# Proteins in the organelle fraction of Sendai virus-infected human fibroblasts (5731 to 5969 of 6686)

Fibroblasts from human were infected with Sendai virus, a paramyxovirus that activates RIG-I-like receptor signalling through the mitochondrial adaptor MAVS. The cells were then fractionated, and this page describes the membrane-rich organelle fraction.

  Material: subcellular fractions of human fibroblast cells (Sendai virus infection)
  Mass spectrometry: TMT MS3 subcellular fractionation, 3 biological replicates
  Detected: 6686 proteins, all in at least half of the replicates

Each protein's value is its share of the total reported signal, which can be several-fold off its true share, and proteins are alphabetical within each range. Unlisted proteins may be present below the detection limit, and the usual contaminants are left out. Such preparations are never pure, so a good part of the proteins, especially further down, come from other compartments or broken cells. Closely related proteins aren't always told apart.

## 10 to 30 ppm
{"Gene name": "ABT1", "Protein name": "Activator of basal transcription 1", "Annotated in": "nucleus and nucleolus"}
{"Gene name": "ACAP3", "Protein name": "Arf-GAP with coiled-coil, ANK repeat and PH domain-containing protein 3", "Annotated in": ""}
{"Gene name": "ALKBH6", "Protein name": "Probable RNA/DNA demethylase ALKBH6", "Annotated in": "cytoplasm and nucleus"}
{"Gene name": "ALMS1", "Protein name": "Centrosome-associated protein ALMS1", "Annotated in": "cytoplasm and cytoskeleton"}
{"Gene name": "ALS2", "Protein name": "Alsin", "Annotated in": ""}
{"Gene name": "ANK3", "Protein name": "Ankyrin-3", "Annotated in": "cytoplasm and cytoskeleton"}
{"Gene name": "ARHGAP39", "Protein name": "Rho GTPase-activating protein 39", "Annotated in": "nucleus"}
{"Gene name": "ARID3A", "Protein name": "AT-rich interactive domain-containing protein 3A", "Annotated in": "nucleus and cytoplasm"}
{"Gene name": "ARPP19", "Protein name": "cAMP-regulated phosphoprotein 19", "Annotated in": "cytoplasm"}
{"Gene name": "ARSL", "Protein name": "Arylsulfatase L", "Annotated in": "Golgi"}
{"Gene name": "ATAD5", "Protein name": "ATPase family AAA domain-containing protein 5", "Annotated in": "nucleus"}
{"Gene name": "ATF1", "Protein name": "Cyclic AMP-dependent transcription factor ATF-1", "Annotated in": "nucleus"}
{"Gene name": "ATP10D", "Protein name": "Phospholipid-transporting ATPase VD", "Annotated in": "cell membrane and endoplasmic reticulum"}
{"Gene name": "ATXN3", "Protein name": "Ataxin-3", "Annotated in": "nucleus and lysosome"}
{"Gene name": "B3GNT9", "Protein name": "UDP-GlcNAc:betaGal beta-1,3-N-acetylglucosaminyltransferase 9", "Annotated in": "Golgi"}
{"Gene name": "B4GALT3", "Protein name": "Beta-1,4-galactosyltransferase 3", "Annotated in": "Golgi"}
{"Gene name": "BACC1", "Protein name": "BPTF-associated chromatin complex component 1", "Annotated in": "nucleus"}
{"Gene name": "BBS7", "Protein name": "BBSome complex member BBS7", "Annotated in": "cell projection and cilium membrane"}
{"Gene name": "BLOC1S5", "Protein name": "Biogenesis of lysosome-related organelles complex 1 subunit 5", "Annotated in": ""}
{"Gene name": "BRD7", "Protein name": "Bromodomain-containing protein 7", "Annotated in": "nucleus and chromosome"}
{"Gene name": "C2CD3", "Protein name": "C2 domain-containing protein 3", "Annotated in": "cytoplasm and cytoskeleton"}
{"Gene name": "C6orf47", "Protein name": "Uncharacterized protein C6orf47", "Annotated in": ""}
{"Gene name": "CAB39L", "Protein name": "Calcium-binding protein 39-like", "Annotated in": ""}
{"Gene name": "CACUL1", "Protein name": "CDK2-associated and cullin domain-containing protein 1", "Annotated in": ""}
{"Gene name": "CBX4", "Protein name": "E3 SUMO-protein ligase CBX4", "Annotated in": "nucleus"}
{"Gene name": "CCDC18", "Protein name": "Coiled-coil domain-containing protein 18", "Annotated in": "cytoplasm and cytoskeleton"}
{"Gene name": "CCHCR1", "Protein name": "Coiled-coil alpha-helical rod protein 1", "Annotated in": "cytoplasm and nucleus"}
{"Gene name": "CDC42SE1", "Protein name": "CDC42 small effector protein 1", "Annotated in": "cytoplasm and cytoskeleton"}
{"Gene name": "CDK14", "Protein name": "Cyclin-dependent kinase 14", "Annotated in": "cell membrane and cytoplasm"}
{"Gene name": "CDK7", "Protein name": "Cyclin-dependent kinase 7", "Annotated in": "nucleus and cytoplasm"}
{"Gene name": "CDYL", "Protein name": "Chromodomain Y-like protein", "Annotated in": "nucleus and chromosome"}
{"Gene name": "CENPH", "Protein name": "Centromere protein H", "Annotated in": "nucleus and chromosome"}
{"Gene name": "CHCHD5", "Protein name": "Coiled-coil-helix-coiled-coil-helix domain-containing protein 5", "Annotated in": "mitochondrion"}
{"Gene name": "CHD7", "Protein name": "Chromodomain-helicase-DNA-binding protein 7", "Annotated in": "nucleus and nucleolus"}
{"Gene name": "CIAO2B", "Protein name": "Cytosolic iron-sulfur assembly component 2B", "Annotated in": "nucleus and cytoplasm"}
{"Gene name": "CIR1", "Protein name": "Corepressor interacting with RBPJ 1", "Annotated in": "nucleus and cytoplasm"}
{"Gene name": "CLP1", "Protein name": "Polyribonucleotide 5'-hydroxyl-kinase Clp1", "Annotated in": "nucleus"}
{"Gene name": "COPS7B", "Protein name": "COP9 signalosome complex subunit 7b", "Annotated in": "cytoplasm and nucleus"}
{"Gene name": "CRIPT", "Protein name": "Cysteine-rich PDZ-binding protein", "Annotated in": "cytoplasm and synapse"}
{"Gene name": "CROCC2", "Protein name": "Ciliary rootlet coiled-coil protein 2", "Annotated in": ""}
{"Gene name": "CRTC2", "Protein name": "CREB-regulated transcription coactivator 2", "Annotated in": "cytoplasm and nucleus"}
{"Gene name": "CSRP3", "Protein name": "Cysteine and glycine-rich protein 3", "Annotated in": "nucleus and cytoplasm"}
{"Gene name": "CTH", "Protein name": "Cystathionine gamma-lyase", "Annotated in": "cytoplasm"}
{"Gene name": "CUTC", "Protein name": "Copper homeostasis protein cutC homolog", "Annotated in": "cytoplasm and nucleus"}
{"Gene name": "CXXC1", "Protein name": "CXXC-type zinc finger protein 1", "Annotated in": "nucleus"}
{"Gene name": "DAD1", "Protein name": "Dolichyl-diphosphooligosaccharide--protein glycosyltransferase subunit DAD1", "Annotated in": "endoplasmic reticulum"}
{"Gene name": "DAXX", "Protein name": "Death domain-associated protein 6", "Annotated in": "cytoplasm and nucleus"}
{"Gene name": "DDHD2", "Protein name": "Triacylglycerol hydrolase DDHD2", "Annotated in": "cytoplasm and cytosol"}
{"Gene name": "DDI2", "Protein name": "Protein DDI1 homolog 2", "Annotated in": "cytoplasm and cytosol"}
{"Gene name": "DENND1A", "Protein name": "DENN domain-containing protein 1A", "Annotated in": "cytoplasmic vesicle and clathrin-coated vesicle membrane"}
{"Gene name": "DERL1", "Protein name": "Derlin-1", "Annotated in": "endoplasmic reticulum"}
{"Gene name": "DMAC2", "Protein name": "Distal membrane-arm assembly complex protein 2", "Annotated in": "mitochondrion"}
{"Gene name": "DMXL2", "Protein name": "DmX-like protein 2", "Annotated in": "cytoplasmic vesicle and secretory vesicle"}
{"Gene name": "DOLPP1", "Protein name": "Dolichyldiphosphatase 1", "Annotated in": "endoplasmic reticulum"}
{"Gene name": "DR1", "Protein name": "Protein Dr1", "Annotated in": "nucleus"}
{"Gene name": "DSTYK", "Protein name": "Dual serine/threonine and tyrosine protein kinase", "Annotated in": "cytoplasm and cell membrane"}
{"Gene name": "DUSP11", "Protein name": "RNA/RNP complex-1-interacting phosphatase", "Annotated in": "nucleus"}
{"Gene name": "EIF2AK3", "Protein name": "Eukaryotic translation initiation factor 2-alpha kinase 3", "Annotated in": "endoplasmic reticulum"}
{"Gene name": "ELF1", "Protein name": "ETS-related transcription factor Elf-1", "Annotated in": "nucleus"}
{"Gene name": "ENY2", "Protein name": "Transcription and mRNA export factor ENY2", "Annotated in": "nucleus and nucleoplasm"}
{"Gene name": "EREG", "Protein name": "Proepiregulin", "Annotated in": "secreted and extracellular space"}
{"Gene name": "EVI2B", "Protein name": "Protein EVI2B", "Annotated in": "membrane"}
{"Gene name": "F13A1", "Protein name": "Coagulation factor XIII A chain", "Annotated in": "cytoplasm and secreted"}
{"Gene name": "FAIM", "Protein name": "Fas apoptotic inhibitory molecule 1", "Annotated in": "cytoplasm"}
{"Gene name": "FBH1", "Protein name": "F-box DNA helicase 1", "Annotated in": "nucleus and chromosome"}
{"Gene name": "FBXO4", "Protein name": "F-box only protein 4", "Annotated in": "cytoplasm"}
{"Gene name": "FBXW11", "Protein name": "F-box/WD repeat-containing protein 11", "Annotated in": "cytoplasm and nucleus"}
{"Gene name": "FDX2", "Protein name": "Ferredoxin-2, mitochondrial", "Annotated in": "mitochondrion"}
{"Gene name": "FOXM1", "Protein name": "Forkhead box protein M1", "Annotated in": "nucleus"}
{"Gene name": "FOXP4", "Protein name": "Forkhead box protein P4", "Annotated in": "nucleus"}
{"Gene name": "FZD2", "Protein name": "Frizzled-2", "Annotated in": "membrane and cell membrane"}
{"Gene name": "GABARAPL1", "Protein name": "Gamma-aminobutyric acid receptor-associated protein-like 1", "Annotated in": "cytoplasmic vesicle and autophagosome"}
{"Gene name": "GAMT", "Protein name": "Guanidinoacetate N-methyltransferase", "Annotated in": ""}
{"Gene name": "GCH1", "Protein name": "GTP cyclohydrolase 1", "Annotated in": "cytoplasm and nucleus"}
{"Gene name": "GFER", "Protein name": "FAD-linked sulfhydryl oxidase ALR", "Annotated in": "mitochondrion and cytoplasm"}
{"Gene name": "GINS1", "Protein name": "DNA replication complex GINS protein PSF1", "Annotated in": "nucleus and chromosome"}
{"Gene name": "GINS2", "Protein name": "DNA replication complex GINS protein PSF2", "Annotated in": "nucleus and chromosome"}
{"Gene name": "GMIP", "Protein name": "GEM-interacting protein", "Annotated in": ""}
{"Gene name": "GON4L", "Protein name": "GON-4-like protein", "Annotated in": "nucleus"}
{"Gene name": "GPBP1", "Protein name": "Vasculin", "Annotated in": "nucleus and cytoplasm"}
{"Gene name": "GSE1", "Protein name": "Genetic suppressor element 1", "Annotated in": ""}
{"Gene name": "HDAC6", "Protein name": "Protein deacetylase HDAC6", "Annotated in": "cytoplasm and cytoskeleton"}
{"Gene name": "HGFAC", "Protein name": "Hepatocyte growth factor activator serine protease", "Annotated in": "secreted"}
{"Gene name": "HMG20A", "Protein name": "High mobility group protein 20A", "Annotated in": "nucleus"}
{"Gene name": "HSPA1L", "Protein name": "Heat shock 70 kDa protein 1-like", "Annotated in": ""}
{"Gene name": "ICE2", "Protein name": "Little elongation complex subunit 2", "Annotated in": "nucleus"}
{"Gene name": "IFRD2", "Protein name": "Interferon-related developmental regulator 2", "Annotated in": ""}
{"Gene name": "INTS14", "Protein name": "Integrator complex subunit 14", "Annotated in": "nucleus"}
{"Gene name": "INTS2", "Protein name": "Integrator complex subunit 2", "Annotated in": "nucleus and cytoplasm"}
{"Gene name": "IQSEC2", "Protein name": "IQ motif and SEC7 domain-containing protein 2", "Annotated in": "cytoplasm"}
{"Gene name": "IRAK2", "Protein name": "Interleukin-1 receptor-associated kinase-like 2", "Annotated in": ""}
{"Gene name": "JUND", "Protein name": "Transcription factor JunD", "Annotated in": "nucleus"}
{"Gene name": "KALRN", "Protein name": "Kalirin", "Annotated in": "cytoplasm and cytoskeleton"}
{"Gene name": "KATNIP", "Protein name": "Katanin-interacting protein", "Annotated in": "cytoplasm and cytoskeleton"}
{"Gene name": "KCTD21", "Protein name": "BTB/POZ domain-containing protein KCTD21", "Annotated in": ""}
{"Gene name": "KDM6A", "Protein name": "Lysine-specific demethylase 6A", "Annotated in": "nucleus"}
{"Gene name": "KIF3C", "Protein name": "Kinesin-like protein KIF3C", "Annotated in": "cytoplasm and cytoskeleton"}
{"Gene name": "KLHL11", "Protein name": "Kelch-like protein 11", "Annotated in": ""}
{"Gene name": "KMT2B", "Protein name": "Histone-lysine N-methyltransferase 2B", "Annotated in": "nucleus"}
{"Gene name": "LAPTM4A", "Protein name": "Lysosomal-associated transmembrane protein 4A", "Annotated in": "endomembrane system"}
{"Gene name": "LENG8", "Protein name": "Leukocyte receptor cluster member 8", "Annotated in": ""}
{"Gene name": "LEO1", "Protein name": "RNA polymerase-associated protein LEO1", "Annotated in": "nucleus"}
{"Gene name": "LIN9", "Protein name": "Protein lin-9 homolog", "Annotated in": "nucleus and nucleoplasm"}
{"Gene name": "LLPH", "Protein name": "Protein LLP homolog", "Annotated in": "nucleus and nucleolus"}
{"Gene name": "LPIN2", "Protein name": "Phosphatidate phosphatase LPIN2", "Annotated in": "nucleus and cytoplasm"}
{"Gene name": "LRRC1", "Protein name": "Leucine-rich repeat-containing protein 1", "Annotated in": "cytoplasm and membrane"}
{"Gene name": "LZTS1", "Protein name": "Leucine zipper putative tumor suppressor 1", "Annotated in": "cytoplasm and cell membrane"}
{"Gene name": "MACROH2A2", "Protein name": "Core histone macro-H2A.2", "Annotated in": "nucleus and chromosome"}
{"Gene name": "MAD2L1", "Protein name": "Mitotic spindle assembly checkpoint protein MAD2A", "Annotated in": "nucleus and chromosome"}
{"Gene name": "MAML2", "Protein name": "Mastermind-like protein 2", "Annotated in": "nucleus"}
{"Gene name": "MANEA", "Protein name": "Glycoprotein endo-alpha-1,2-mannosidase", "Annotated in": "Golgi"}
{"Gene name": "MAPKAPK3", "Protein name": "MAP kinase-activated protein kinase 3", "Annotated in": "nucleus and cytoplasm"}
{"Gene name": "MARCHF7", "Protein name": "E3 ubiquitin-protein ligase MARCHF7", "Annotated in": "cytoplasm"}
{"Gene name": "MBD4", "Protein name": "Methyl-CpG-binding domain protein 4", "Annotated in": "nucleus"}
{"Gene name": "MDP1", "Protein name": "Magnesium-dependent phosphatase 1", "Annotated in": ""}
{"Gene name": "MEA1", "Protein name": "Male-enhanced antigen 1", "Annotated in": ""}
{"Gene name": "MED13L", "Protein name": "Mediator of RNA polymerase II transcription subunit 13-like", "Annotated in": "nucleus"}
{"Gene name": "MED30", "Protein name": "Mediator of RNA polymerase II transcription subunit 30", "Annotated in": "nucleus"}
{"Gene name": "MELTF", "Protein name": "Melanotransferrin", "Annotated in": "cell membrane"}
{"Gene name": "MIDEAS", "Protein name": "Mitotic deacetylase-associated SANT domain protein", "Annotated in": "nucleus"}
{"Gene name": "MIF4GD", "Protein name": "MIF4G domain-containing protein", "Annotated in": "cytoplasm and nucleus"}
{"Gene name": "MOCOS", "Protein name": "Molybdenum cofactor sulfurase", "Annotated in": ""}
{"Gene name": "MOCS2", "Protein name": "Molybdopterin synthase catalytic subunit", "Annotated in": "cytoplasm and cytosol"}
{"Gene name": "MPP2", "Protein name": "MAGUK p55 subfamily member 2", "Annotated in": "cytoplasm and cytoskeleton"}
{"Gene name": "MRTFA", "Protein name": "Myocardin-related transcription factor A", "Annotated in": "cytoplasm and nucleus"}
{"Gene name": "MTMR14", "Protein name": "Phosphatidylinositol-3,5-bisphosphate 3-phosphatase MTMR14", "Annotated in": "cytoplasm"}
{"Gene name": "NFATC1", "Protein name": "Nuclear factor of activated T-cells, cytoplasmic 1", "Annotated in": "cytoplasm and nucleus"}
{"Gene name": "NFRKB", "Protein name": "Nuclear factor related to kappa-B-binding protein", "Annotated in": "nucleus"}
{"Gene name": "NKAP", "Protein name": "NF-kappa-B-activating protein", "Annotated in": "nucleus"}
{"Gene name": "NLE1", "Protein name": "Notchless protein homolog 1", "Annotated in": "nucleus and nucleolus"}
{"Gene name": "NOL3", "Protein name": "Nucleolar protein 3", "Annotated in": "nucleus and nucleolus"}
{"Gene name": "NQO2", "Protein name": "Ribosyldihydronicotinamide dehydrogenase [quinone]", "Annotated in": "cytoplasm"}
{"Gene name": "NRF1", "Protein name": "Nuclear respiratory factor 1", "Annotated in": "nucleus"}
{"Gene name": "NSMCE2", "Protein name": "E3 SUMO-protein ligase NSE2", "Annotated in": "nucleus and chromosome"}
{"Gene name": "NTHL1", "Protein name": "Endonuclease III-like protein 1", "Annotated in": "nucleus and mitochondrion"}
{"Gene name": "OSBP2", "Protein name": "Oxysterol-binding protein 2", "Annotated in": "membrane and cytoplasmic vesicle"}
{"Gene name": "OTULINL", "Protein name": "Inactive ubiquitin thioesterase OTULINL", "Annotated in": "cytoplasm and endoplasmic reticulum"}
{"Gene name": "OXSM", "Protein name": "3-oxoacyl-[acyl-carrier-protein] synthase, mitochondrial", "Annotated in": "mitochondrion"}
{"Gene name": "PAN2", "Protein name": "PAN2-PAN3 deadenylation complex catalytic subunit PAN2", "Annotated in": "cytoplasm and p-body"}
{"Gene name": "PARS2", "Protein name": "Probable proline--tRNA ligase, mitochondrial", "Annotated in": "mitochondrion"}
{"Gene name": "PCYOX1L", "Protein name": "Prenylcysteine oxidase 1-like", "Annotated in": "secreted"}
{"Gene name": "PDE8A", "Protein name": "High affinity cAMP-specific and IBMX-insensitive 3',5'-cyclic phosphodiesterase 8A", "Annotated in": ""}
{"Gene name": "PDXP", "Protein name": "Chronophin", "Annotated in": "cytoplasm and cytosol"}
{"Gene name": "PECR", "Protein name": "Peroxisomal trans-2-enoyl-CoA reductase", "Annotated in": "peroxisome"}
{"Gene name": "PFDN4", "Protein name": "Prefoldin subunit 4", "Annotated in": "nucleus and cytoplasm"}
{"Gene name": "PFKFB3", "Protein name": "6-phosphofructo-2-kinase/fructose-2,6-bisphosphatase 3", "Annotated in": ""}
{"Gene name": "PHC3", "Protein name": "Polyhomeotic-like protein 3", "Annotated in": "nucleus"}
{"Gene name": "PHF20L1", "Protein name": "PHD finger protein 20-like protein 1", "Annotated in": "nucleus"}
{"Gene name": "PHF23", "Protein name": "PHD finger protein 23", "Annotated in": "nucleus and cytoplasm"}
{"Gene name": "PHRF1", "Protein name": "PHD and RING finger domain-containing protein 1", "Annotated in": ""}
{"Gene name": "PLEKHG3", "Protein name": "Pleckstrin homology domain-containing family G member 3", "Annotated in": "cytoplasm and cytoskeleton"}
{"Gene name": "PLXNA2", "Protein name": "Plexin-A2", "Annotated in": "cell membrane"}
{"Gene name": "PMF1", "Protein name": "Polyamine-modulated factor 1", "Annotated in": "nucleus and chromosome"}
{"Gene name": "PMS1", "Protein name": "PMS1 protein homolog 1", "Annotated in": "nucleus"}
{"Gene name": "PMS2", "Protein name": "Mismatch repair endonuclease PMS2", "Annotated in": "nucleus"}
{"Gene name": "POLR2D", "Protein name": "DNA-directed RNA polymerase II subunit RPB4", "Annotated in": "nucleus"}
{"Gene name": "POLR2J", "Protein name": "DNA-directed RNA polymerase II subunit RPB11-a", "Annotated in": "nucleus"}
{"Gene name": "POLR3D", "Protein name": "DNA-directed RNA polymerase III subunit RPC4", "Annotated in": "nucleus"}
{"Gene name": "PRG4", "Protein name": "Proteoglycan 4", "Annotated in": "secreted"}
{"Gene name": "PRPF38A", "Protein name": "Pre-mRNA-splicing factor 38A", "Annotated in": "nucleus"}
{"Gene name": "PRPF39", "Protein name": "Pre-mRNA-processing factor 39", "Annotated in": "nucleus"}
{"Gene name": "PTAR1", "Protein name": "Protein prenyltransferase alpha subunit repeat-containing protein 1", "Annotated in": ""}
{"Gene name": "QPCTL", "Protein name": "Glutaminyl-peptide cyclotransferase-like protein", "Annotated in": "Golgi"}
{"Gene name": "RAD1", "Protein name": "Cell cycle checkpoint protein RAD1", "Annotated in": "nucleus"}
{"Gene name": "RBX1", "Protein name": "E3 ubiquitin-protein ligase RBX1", "Annotated in": "cytoplasm and nucleus"}
{"Gene name": "RECQL4", "Protein name": "ATP-dependent DNA helicase Q4", "Annotated in": "cytoplasm and nucleus"}
{"Gene name": "RIC8B", "Protein name": "Chaperone Ric-8B", "Annotated in": "cytoplasm and cell cortex"}
{"Gene name": "RMND5A", "Protein name": "E3 ubiquitin-protein transferase RMND5A", "Annotated in": "nucleus and nucleoplasm"}
{"Gene name": "RNASEH2C", "Protein name": "Ribonuclease H2 subunit C", "Annotated in": "nucleus"}
{"Gene name": "RNF115", "Protein name": "E3 ubiquitin-protein ligase RNF115", "Annotated in": "cytoplasm and nucleus"}
{"Gene name": "RNF169", "Protein name": "E3 ubiquitin-protein ligase RNF169", "Annotated in": "chromosome and nucleus"}
{"Gene name": "RNF41", "Protein name": "E3 ubiquitin-protein ligase NRDP1", "Annotated in": ""}
{"Gene name": "RNPS1", "Protein name": "RNA-binding protein with serine-rich domain 1", "Annotated in": "nucleus and cytoplasm"}
{"Gene name": "RPAP1", "Protein name": "RNA polymerase II-associated protein 1", "Annotated in": "nucleus"}
{"Gene name": "RPAP2", "Protein name": "Putative RNA polymerase II subunit B1 CTD phosphatase RPAP2", "Annotated in": "cytoplasm and nucleus"}
{"Gene name": "RRP7A", "Protein name": "Ribosomal RNA-processing protein 7 homolog A", "Annotated in": "nucleus and nucleolus"}
{"Gene name": "RSRC1", "Protein name": "Serine/Arginine-related protein 53", "Annotated in": "nucleus and cytoplasm"}
{"Gene name": "RTN2", "Protein name": "Reticulon-2", "Annotated in": "endoplasmic reticulum and sarcoplasmic reticulum membrane"}
{"Gene name": "RUNX1", "Protein name": "Runt-related transcription factor 1", "Annotated in": "nucleus"}
{"Gene name": "RWDD4", "Protein name": "RWD domain-containing protein 4", "Annotated in": ""}
{"Gene name": "RYBP", "Protein name": "RING1 and YY1-binding protein", "Annotated in": "nucleus and cytoplasm"}
{"Gene name": "SALL1", "Protein name": "Sal-like protein 1", "Annotated in": "nucleus"}
{"Gene name": "SAMD1", "Protein name": "Sterile alpha motif domain-containing protein 1", "Annotated in": "nucleus and chromosome"}
{"Gene name": "SC5D", "Protein name": "Lathosterol oxidase", "Annotated in": "endoplasmic reticulum"}
{"Gene name": "SENP7", "Protein name": "Sentrin-specific protease 7", "Annotated in": "cytoplasm"}
{"Gene name": "SFT2D2", "Protein name": "Vesicle transport protein SFT2B", "Annotated in": "membrane"}
{"Gene name": "SHROOM1", "Protein name": "Protein Shroom1", "Annotated in": "cytoplasm and cytoskeleton"}
{"Gene name": "SKP2", "Protein name": "S-phase kinase-associated protein 2", "Annotated in": "cytoplasm and nucleus"}
{"Gene name": "SLC19A1", "Protein name": "Reduced folate transporter", "Annotated in": "cell membrane and apical cell membrane"}
{"Gene name": "SNTA1", "Protein name": "Alpha-1-syntrophin", "Annotated in": "cell membrane and sarcolemma"}
{"Gene name": "SP140L", "Protein name": "Nuclear body protein SP140-like protein", "Annotated in": ""}
{"Gene name": "SPICE1", "Protein name": "Spindle and centriole-associated protein 1", "Annotated in": "cytoplasm and cytoskeleton"}
{"Gene name": "SPINDOC", "Protein name": "Spindlin interactor and repressor of chromatin-binding protein", "Annotated in": "nucleus and chromosome"}
{"Gene name": "SREBF2", "Protein name": "Sterol regulatory element-binding protein 2", "Annotated in": "endoplasmic reticulum and Golgi"}
{"Gene name": "STXBP2", "Protein name": "Syntaxin-binding protein 2", "Annotated in": ""}
{"Gene name": "SUFU", "Protein name": "Suppressor of fused homolog", "Annotated in": "cytoplasm and nucleus"}
{"Gene name": "SUMO3", "Protein name": "Small ubiquitin-related modifier 3", "Annotated in": "cytoplasm and nucleus"}
{"Gene name": "SVEP1", "Protein name": "Sushi, von Willebrand factor type A, EGF and pentraxin domain-containing protein 1", "Annotated in": "secreted and nucleus"}
{"Gene name": "SYF2", "Protein name": "Pre-mRNA-splicing factor SYF2", "Annotated in": "nucleus"}
{"Gene name": "SZRD1", "Protein name": "SUZ RNA-binding domain-containing", "Annotated in": ""}
{"Gene name": "TAF3", "Protein name": "Transcription initiation factor TFIID subunit 3", "Annotated in": "nucleus"}
{"Gene name": "TAF6L", "Protein name": "TAF6-like RNA polymerase II p300/CBP-associated factor-associated factor 65 kDa subunit 6L", "Annotated in": "nucleus"}
{"Gene name": "TAF9", "Protein name": "Transcription initiation factor TFIID subunit 9", "Annotated in": "nucleus"}
{"Gene name": "TBL1XR1", "Protein name": "F-box-like/WD repeat-containing protein TBL1XR1", "Annotated in": "nucleus"}
{"Gene name": "TENT4A", "Protein name": "Terminal nucleotidyltransferase 4A", "Annotated in": "cytoplasm and nucleus"}
{"Gene name": "TFAP2A", "Protein name": "Transcription factor AP-2-alpha", "Annotated in": "nucleus"}
{"Gene name": "THNSL1", "Protein name": "Threonine synthase-like 1", "Annotated in": ""}
{"Gene name": "TK2", "Protein name": "Thymidine kinase 2, mitochondrial", "Annotated in": "mitochondrion"}
{"Gene name": "TLE3", "Protein name": "Transducin-like enhancer protein 3", "Annotated in": "nucleus"}
{"Gene name": "TMLHE", "Protein name": "Trimethyllysine dioxygenase, mitochondrial", "Annotated in": "mitochondrion"}
{"Gene name": "TMSB10", "Protein name": "Thymosin beta-10", "Annotated in": "cytoplasm and cytoskeleton"}
{"Gene name": "TNFAIP8", "Protein name": "Tumor necrosis factor alpha-induced protein 8", "Annotated in": "cytoplasm"}
{"Gene name": "TRAF3IP2", "Protein name": "E3 ubiquitin ligase TRAF3IP2", "Annotated in": ""}
{"Gene name": "TRMT61A", "Protein name": "tRNA (adenine(58)-N(1))-methyltransferase catalytic subunit TRMT61A", "Annotated in": "nucleus"}
{"Gene name": "TRPS1", "Protein name": "Zinc finger transcription factor Trps1", "Annotated in": "nucleus"}
{"Gene name": "TXNDC11", "Protein name": "Thioredoxin domain-containing protein 11", "Annotated in": "endoplasmic reticulum"}
{"Gene name": "TYSND1", "Protein name": "Peroxisomal leader peptide-processing protease", "Annotated in": "peroxisome"}
{"Gene name": "UBE2E1", "Protein name": "Ubiquitin-conjugating enzyme E2 E1", "Annotated in": "nucleus"}
{"Gene name": "UCK2", "Protein name": "Uridine-cytidine kinase 2", "Annotated in": ""}
{"Gene name": "UHRF2", "Protein name": "E3 ubiquitin-protein ligase UHRF2", "Annotated in": "nucleus and chromosome"}
{"Gene name": "USP25", "Protein name": "Ubiquitin carboxyl-terminal hydrolase 25", "Annotated in": "cytoplasm and nucleus"}
{"Gene name": "USP3", "Protein name": "Ubiquitin carboxyl-terminal hydrolase 3", "Annotated in": "nucleus and cytoplasm"}
{"Gene name": "USP40", "Protein name": "Ubiquitin carboxyl-terminal hydrolase 40", "Annotated in": ""}
{"Gene name": "VEZF1", "Protein name": "Vascular endothelial zinc finger 1", "Annotated in": "nucleus"}
{"Gene name": "VMP1", "Protein name": "Vacuole membrane protein 1", "Annotated in": "endoplasmic reticulum and cell membrane"}
{"Gene name": "VPS13B", "Protein name": "Intermembrane lipid transfer protein VPS13B", "Annotated in": "recycling endosome membrane and cytoplasmic vesicle"}
{"Gene name": "VSIR", "Protein name": "V-type immunoglobulin domain-containing suppressor of T-cell activation", "Annotated in": "cell membrane"}
{"Gene name": "WBP4", "Protein name": "WW domain-binding protein 4", "Annotated in": "nucleus"}
{"Gene name": "WDR4", "Protein name": "tRNA (guanine-N(7)-)-methyltransferase non-catalytic subunit WDR4", "Annotated in": "nucleus and chromosome"}
{"Gene name": "WDR89", "Protein name": "WD repeat-containing protein 89", "Annotated in": ""}
{"Gene name": "WIPI1", "Protein name": "WD repeat domain phosphoinositide-interacting protein 1", "Annotated in": "Golgi and endosome"}
{"Gene name": "WRAP53", "Protein name": "Telomerase Cajal body protein 1", "Annotated in": "nucleus and cajal body"}
{"Gene name": "ZFYVE19", "Protein name": "Abscission/NoCut checkpoint regulator", "Annotated in": "cytoplasm and cytoskeleton"}
{"Gene name": "ZNF106", "Protein name": "Zinc finger protein 106", "Annotated in": "nucleus and nucleolus"}
{"Gene name": "ZNF280C", "Protein name": "Zinc finger protein 280C", "Annotated in": "nucleus"}
{"Gene name": "ZNF384", "Protein name": "Zinc finger protein 384", "Annotated in": "nucleus"}
{"Gene name": "ZNF592", "Protein name": "Zinc finger protein 592", "Annotated in": "nucleus"}
{"Gene name": "ZNF687", "Protein name": "Zinc finger protein 687", "Annotated in": "cytoplasm and nucleus"}
{"Gene name": "ZNHIT2", "Protein name": "Zinc finger HIT domain-containing protein 2", "Annotated in": ""}